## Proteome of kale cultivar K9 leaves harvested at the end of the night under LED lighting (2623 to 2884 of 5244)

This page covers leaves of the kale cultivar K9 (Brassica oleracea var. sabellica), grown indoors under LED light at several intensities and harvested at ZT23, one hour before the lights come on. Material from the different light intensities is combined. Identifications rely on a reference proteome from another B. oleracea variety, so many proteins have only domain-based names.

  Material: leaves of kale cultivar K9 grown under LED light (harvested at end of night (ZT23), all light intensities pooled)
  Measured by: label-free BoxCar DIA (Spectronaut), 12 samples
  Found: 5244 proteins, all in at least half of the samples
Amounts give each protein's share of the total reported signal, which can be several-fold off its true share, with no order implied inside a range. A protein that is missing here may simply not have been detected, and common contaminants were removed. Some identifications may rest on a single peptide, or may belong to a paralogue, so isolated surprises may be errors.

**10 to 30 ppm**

| Gene or accession | Name |
| --- | --- |
| A0A0D2ZQ35 | ENTH domain-containing protein |
| A0A0D2ZQD4 | UDP-glucose 6-dehydrogenase |
| A0A0D2ZRI5 | Protein-serine/threonine phosphatase |
| A0A0D2ZRK2 | RNA helicase |
| A0A0D2ZRK8 | 50S ribosomal protein L13 |
| A0A0D2ZT37 | V-type proton ATPase subunit F |
| A0A0D2ZVI9 | Protein kinase domain-containing protein |
| A0A0D2ZXE2 | Tubulin_C domain-containing protein |
| A0A0D2ZXS4 | GGACT domain-containing protein |
| A0A0D3A0T0 | Expansin-like A2 |
| A0A0D3A0Y0 | OBG-type G domain-containing protein |
| A0A0D3A110 | Inositol-3-phosphate synthase |
| A0A0D3A116 | Large ribosomal subunit protein uL23m |
| A0A0D3A1K1 | Ferulate-5-hydroxylase |
| A0A0D3A1Y4 | Squalene synthase |
| A0A0D3A220 | Glyco_hyd_65N_2 domain-containing protein |
| A0A0D3A235 | Glycosyltransferase |
| A0A0D3A2F1 | Uncharacterized protein |
| A0A0D3A2S6 | ADP-ribosylation factor 1 |
| A0A0D3A318 | MI domain-containing protein |
| A0A0D3A361 | Xyloglucan endotransglucosylase/hydrolase |
| A0A0D3A4A6 | Carotenoid cleavage dioxygenase 4 |
| A0A0D3A5E9 | Thaumatin-like protein |
| A0A0D3A5V9 | HATPase_c domain-containing protein |
| A0A0D3A6F6 | Glucose-6-phosphate 1-epimerase |
| A0A0D3A6G0 | ABC transporter B family member 2 |
| A0A0D3A6L1 | RGS1-HXK1-interacting protein 1 |
| A0A0D3A6L8 | COP9 signalosome complex subunit 6 |
| A0A0D3A6S3 | Small ubiquitin-related modifier |
| A0A0D3A7G2 | HABP4_PAI-RBP1 domain-containing protein |
| A0A0D3A7P0 | Guanine nucleotide exchange factor SPIKE 1 |
| A0A0D3A7W9 | Protein farnesyltransferase/geranylgeranyltransferase type-1 subunit alpha |
| A0A0D3A828 | 60S ribosomal protein L27 |
| A0A0D3A8J2 | Rieske domain-containing protein |
| A0A0D3AAU2 | J domain-containing protein |
| A0A0D3AC04 | Cell differentiation protein rcd1 |
| A0A0D3ACN9 | Uncharacterized protein |
| A0A0D3AEV7 | Ribos_L4_asso_C domain-containing protein |
| A0A0D3AEW3 | 60S ribosomal protein L35 |
| A0A0D3AFW5 | NADH dehydrogenase [ubiquinone] 1 alpha subcomplex subunit 12 |
| A0A0D3AFZ6 | Tyrosine--tRNA ligase |
| A0A0D3AG56 | Mitochondrial outer membrane protein porin 1 |
| A0A0D3AHC1 | GOLD domain-containing protein |
| A0A0D3AHL7 | TPM_phosphatase domain-containing protein |
| A0A0D3AHV2 | Cellulose synthase |
| A0A0D3AI71 | TCP domain-containing protein |
| A0A0D3AJW3 | Peptidylprolyl isomerase |
| A0A0D3AL23 | DNA-directed RNA polymerase subunit |
| A0A0D3AL93 | Hydrolase_4 domain-containing protein |
| A0A0D3ALK4 | Calcium-transporting ATPase |
| A0A0D3AM64 | Usp domain-containing protein |
| A0A0D3AM65 | Trafficking protein particle complex subunit 11 domain-containing protein |
| A0A0D3AMF4 | Cytochrome b5 heme-binding domain-containing protein |
| A0A0D3AMX0 | Cleavage and polyadenylation specificity factor 160 kDa subunit |
| A0A0D3ANQ7 | 3-oxoacyl-[acyl-carrier-protein] reductase |
| A0A0D3ANT2 | Trans-caffeoyl-CoA 3-O-methyltransferase |
| A0A0D3APA8 | V-SNARE domain-containing protein |
| A0A0D3APL8 | Carbonic anhydrase |
| A0A0D3AR40 | Exocyst complex component EXOC2/Sec5 N-terminal domain-containing protein |
| A0A0D3ARR0 | Phosphoglycerate kinase |
| A0A0D3ASC9 | RRM domain-containing protein |
| A0A0D3ASU0 | Uncharacterized protein |
| A0A0D3AV86 | Bet_v_1 domain-containing protein |
| A0A0D3AVM0 | Signal peptide peptidase |
| A0A0D3AW15 | Alpha-galactosidase |
| A0A0D3AWX0 | Peptidylprolyl isomerase |
| A0A0D3AYA5 | Uncharacterized protein |
| A0A0D3AYT8 | acidPPc domain-containing protein |
| A0A0D3B043 | C2 domain-containing protein |
| A0A0D3B0N4 | Malic enzyme |
| A0A0D3B1J4 | RRM domain-containing protein |
| A0A0D3B207 | PAP_fibrillin domain-containing protein |
| A0A0D3B2N0 | Uncharacterized protein |
| A0A0D3B3N9 | CS domain-containing protein |
| A0A0D3B3S7 | Uncharacterized protein |
| A0A0D3B5M0 | alanine--glyoxylate transaminase |
| A0A0D3B6U5 | 3-phosphoshikimate 1-carboxyvinyltransferase |
| A0A0D3B776 | 3-oxoacyl-[acyl-carrier-protein] reductase |
| A0A0D3B8M3 | Xyloglucan endotransglucosylase/hydrolase |
| A0A0D3B998 | RNase H domain-containing protein |
| A0A0D3B9G4 | Histidine--tRNA ligase |
| A0A0D3BA53 | Glucan endo-1,3-beta-D-glucosidase |
| A0A0D3BAZ3 | LRRNT_2 domain-containing protein |
| A0A0D3BB66 | Protein ROOT HAIR DEFECTIVE 3 homolog |
| A0A0D3BBE5 | PKS_ER domain-containing protein |
| A0A0D3BBP7 | TENA_THI-4 domain-containing protein |
| A0A0D3BC40 | DDE Tnp4 domain-containing protein |
| A0A0D3BCA6 | Serine/threonine-protein phosphatase |
| A0A0D3BD26 | LRRNT_2 domain-containing protein |
| A0A0D3BDI9 | Oxidored_FMN domain-containing protein |
| A0A0D3BEC2 | Fe2OG dioxygenase domain-containing protein |
| A0A0D3BED4 | Senescence domain-containing protein |
| A0A0D3BF46 | D-fructose-1,6-bisphosphate 1-phosphohydrolase |
| A0A0D3BG05 | WD_REPEATS_REGION domain-containing protein |
| A0A0D3BGR8 | Poly(A)-specific ribonuclease |
| A0A0D3BHM9 | Uncharacterized protein |
| A0A0D3BI35 | Anion-transporting ATPase-like domain-containing protein |
| A0A0D3BJ76 | SSD domain-containing protein |
| A0A0D3BJ85 | HMA domain-containing protein |
| A0A0D3BJA1 | PNP_UDP_1 domain-containing protein |
| A0A0D3BJE3 | Ribonucleoside-diphosphate reductase |
| A0A0D3BJQ6 | Serine hydroxymethyltransferase |
| A0A0D3BJW8 | Peptidase_M24 domain-containing protein |
| A0A0D3BLY7 | 40S ribosomal protein S6 |
| A0A0D3BMF9 | 7-dehydrocholesterol reductase |
| A0A0D3BNR1 | Very-long-chain 3-oxoacyl-CoA synthase |
| A0A0D3BNW3 | Reticulon-like protein |
| A0A0D3BQ00 | Elongation factor G, mitochondrial |
| A0A0D3BQ69 | SRP54 domain-containing protein |
| A0A0D3BQ88 | Uncharacterized protein |
| A0A0D3BQX6 | Gb3_synth domain-containing protein |
| A0A0D3BR55 | Expansin |
| A0A0D3BSF1 | GLTP domain-containing protein |
| A0A0D3BTD3 | Helicase ATP-binding domain-containing protein |
| A0A0D3BUE8 | Sec23/Sec24 trunk domain-containing protein |
| A0A0D3BV38 | E1_dh domain-containing protein |
| A0A0D3BWN2 | Peptidylprolyl isomerase |
| A0A0D3BWP8 | MI domain-containing protein |
| A0A0D3BXT3 | Beta-hexosaminidase |
| A0A0D3C0L2 | Suppressor of forked domain-containing protein |
| A0A0D3C110 | Acetyl-coenzyme A synthetase |
| A0A0D3C1T0 | Replication protein A C-terminal domain-containing protein |
| A0A0D3C261 | PITH domain-containing protein |
| A0A0D3C395 | Uncharacterized protein |
| A0A0D3C3E8 | Importin N-terminal domain-containing protein |
| A0A0D3C3U7 | acetyl-CoA C-acyltransferase |
| A0A0D3C4M2 | PHD-type domain-containing protein |
| A0A0D3C629 | Transmembrane protein |
| A0A0D3C6T9 | Cyclic nucleotide-binding domain-containing protein |
| A0A0D3C8G5 | Epimerase domain-containing protein |
| A0A0D3C8P5 | Calreticulin |
| A0A0D3C9T1 | PB1 domain-containing protein |
| A0A0D3CAF9 | Clu domain-containing protein |
| A0A0D3CAI3 | Pentacotripeptide-repeat region of PRORP domain-containing protein |
| A0A0D3CAW0 | Mannosyltransferase |
| A0A0D3CBG8 | Flavin-containing monooxygenase |
| A0A0D3CCK2 | Thiamine-phosphate pyrophosphorylase |
| A0A0D3CD25 | Sinigrinase |
| A0A0D3CDB7 | SET domain-containing protein |
| A0A0D3CDJ3 | RNA helicase |
| A0A0D3CEI8 | Methyltransferase |
| A0A0D3CFP4 | H15 domain-containing protein |
| A0A0D3CGT9 | UV-B-induced protein At3g17800, chloroplastic |
| A0A0D3CI14 | 1,4-alpha-glucan branching enzyme |
| A0A0D3CIV4 | Endo/exonuclease/phosphatase domain-containing protein |
| A0A0D3CJ69 | 3,4-dihydroxy-2-butanone kinase |
| A0A0D3CJC9 | Dihydrolipoyl dehydrogenase |
| A0A0D3CJZ6 | Protein kinase domain-containing protein |
| A0A0D3CK02 | Exonuclease domain-containing protein |
| A0A0D3CM46 | 1,3-beta-glucan synthase |
| A0A0D3CMA5 | Galactokinase |
| A0A0D3CMB0 | Sinigrinase |
| A0A0D3CMC6 | Shikimate dehydrogenase |
| A0A0D3CML4 | Xaa-Pro aminopeptidase P |
| A0A0D3CPC2 | RRM domain-containing protein |
| A0A0D3CPI1 | S-methyl-5-thioribose kinase |
| A0A0D3CPK8 | RRM domain-containing protein |
| A0A0D3CPS9 | GRAS domain-containing protein |
| A0A0D3CPU0 | Ubiquitin thioesterase OTU1 |
| A0A0D3CQA9 | Sinigrinase |
| A0A0D3CRA3 | WD_REPEATS_REGION domain-containing protein |
| A0A0D3CRN2 | Lon N-terminal domain-containing protein |
| A0A0D3CRQ7 | W2 domain-containing protein |
| A0A0D3CTJ4 | Uncharacterized protein |
| A0A0D3CTQ3 | Usp domain-containing protein |
| A0A0D3CUM4 | RNA helicase |
| A0A0D3CUV4 | Allyl alcohol dehydrogenase-like protein |
| A0A0D3CWE4 | RNase H type-1 domain-containing protein |
| A0A0D3CXC2 | Uncharacterized protein |
| A0A0D3CXC8 | DNA repair RAD52-like protein 1, mitochondrial |
| A0A0D3CY72 | Transcription elongation factor spt6 |
| A0A0D3CYQ2 | Signal recognition particle subunit SRP72 |
| A0A0D3D047 | GOST seven transmembrane domain-containing protein |
| A0A0D3D064 | PKS_ER domain-containing protein |
| A0A0D3D0C0 | Trypsin inhibitor |
| A0A0D3D0P8 | DUF1118 domain-containing protein |
| A0A0D3D192 | Myb-like domain-containing protein |
| A0A0D3D1T0 | TPR_MLP1_2 domain-containing protein |
| A0A0D3D210 | Glycerol kinase |
| A0A0D3D217 | Phosphoribulokinase/uridine kinase domain-containing protein |
| A0A0D3D3M9 | Pre-mRNA-splicing factor SYF2 |
| A0A0D3D546 | Beta-amylase |
| A0A0D3D5I3 | Splicing factor subunit |
| A0A0D3D8E3 | Protein phosphatase |
| A0A0D3D8T0 | Acid phosphatase |
| A0A0D3D8W2 | Protein kinase domain-containing protein |
| A0A0D3D9Y2 | Uncharacterized protein |
| A0A0D3DAD6 | Glutathione transferase |
| A0A0D3DAE8 | Uncharacterized protein |
| A0A0D3DB43 | Inactive shikimate kinase like 1, chloroplastic |
| A0A0D3DBF4 | Uncharacterized protein |
| A0A0D3DBG1 | BPL/LPL catalytic domain-containing protein |
| A0A0D3DC15 | RNA ligase/cyclic nucleotide phosphodiesterase family protein |
| A0A0D3DDI4 | X8 domain-containing protein |
| A0A0D3DEL7 | Ubiquitin carboxyl-terminal hydrolase |
| A0A0D3DES4 | SH3 domain-containing protein |
| A0A0D3DFP5 | 4-hydroxybenzoate polyprenyltransferase, mitochondrial |
| A0A0D3DGI2 | Uncharacterized protein |
| A0A0D3DH24 | MI domain-containing protein |
| A0A0D3DH25 | Translation initiation factor IF-3 |
| A0A0D3DH94 | Protein POLAR LOCALIZATION DURING ASYMMETRIC DIVISION AND REDISTRIBUTION |
| A0A0D3DH98 | Glutathione peroxidase |
| A0A0D3DHL4 | CBS domain-containing protein |
| A0A0D3DIR7 | Suppressor of forked domain-containing protein |
| A0A0D3DJ45 | Tr-type G domain-containing protein |
| A0A0D3DJA5 | 3-oxoacyl-[acyl-carrier-protein] reductase |
| A0A0D3DK98 | Aldehyde dehydrogenase |
| A0A0D3DKE0 | C2 NT-type domain-containing protein |
| A0A0D3DKF2 | Uncharacterized protein |
| A0A0D3DKM2 | IST1-like protein |
| A0A0D3DLS0 | Delta(3)-Delta(2)-enoyl-CoA isomerase |
| A0A0D3DQY3 | 14_3_3 domain-containing protein |
| A0A0D3DR39 | PABS domain-containing protein |
| A0A0D3DS84 | TYR_PHOSPHATASE_2 domain-containing protein |
| A0A0D3DSE6 | SAC domain-containing protein |
| A0A0D3DSW6 | UMP pyrophosphorylase |
| A0A0D3DT26 | Structural maintenance of chromosomes protein |
| A0A0D3DTS1 | Aladin seven-bladed propeller domain-containing protein |
| A0A0D3DUC0 | GUN4 domain-containing protein |
| A0A0D3DUN1 | Phosphatidate cytidylyltransferase |
| A0A0D3DUS8 | Remorin C-terminal domain-containing protein |
| A0A0D3DV57 | Sinigrinase |
| A0A0D3DVE4 | K Homology domain-containing protein |
| A0A0D3DVQ1 | Uncharacterized protein |
| A0A0D3DWD9 | Epimerase domain-containing protein |
| A0A0D3DX42 | H(+)-exporting diphosphatase |
| A0A0D3DX55 | Peptide deformylase |
| A0A0D3DX89 | Uncharacterized protein |
| A0A0D3DX98 | Nucleoporin Nup133/Nup155-like N-terminal domain-containing protein |
| A0A0D3DYB5 | 3Beta_HSD domain-containing protein |
| A0A0D3DYQ2 | Fe2OG dioxygenase domain-containing protein |
| A0A0D3DZI1 | Leucine carboxyl methyltransferase 1 homolog |
| A0A0D3DZT8 | RRM domain-containing protein |
| A0A0D3E0E6 | Light-regulated protein |
| A0A0D3E0Q6 | Uncharacterized protein |
| A0A0D3E0W0 | Pectate lyase |
| A0A0D3E186 | RNA helicase |
| A0A0D3E251 | TOG domain-containing protein |
| A0A0D3E3J9 | Phosphotransferase |
| A0A0D3E420 | Serine/threonine-protein phosphatase |
| A0A0D3E455 | PCI domain-containing protein |
| A0A0D3E489 | DEK_C domain-containing protein |
| A0A0D3E5A2 | Aldo_ket_red domain-containing protein |
| A0A0D3E5G6 | GST C-terminal domain-containing protein |
| A0A0D3E5R1 | Amino_oxidase domain-containing protein |
| A0A0D3E639 | Epimerase domain-containing protein |
| A0A0D3E8C2 | 3-oxoacyl-[acyl-carrier-protein] reductase |
| A0A0D3E8W1 | RRM domain-containing protein |
| A0A0D3E900 | TPR_REGION domain-containing protein |
| A0A0D3EA26 | Retrotrans_gag domain-containing protein |
| A0A0D3EAA5 | Cytochrome b5 heme-binding domain-containing protein |
| A0A0D3EAC9 | Prolyl-tRNA synthetase |
| A0A0D3EAP0 | Importin N-terminal domain-containing protein |
| A0A0D3EBD6 | Mitochondrial import inner membrane translocase subunit TIM22 |
| A0A0D3ECY0 | RRM domain-containing protein |
| A0A0D3EDD5 | AB hydrolase-1 domain-containing protein |
| A0A0D3EEI7 | GalP_UDP_transf domain-containing protein |
| A0A0D3EFG3 | Pyrroline-5-carboxylate reductase |
| A0A0D3EFT8 | Aspartate kinase |
| A0A0D3EGA5 | Uncharacterized protein |
| A0A0D3EGQ6 | Protein EXORDIUM-like 2 |
| A0A0D3EHT3 | Uncharacterized protein |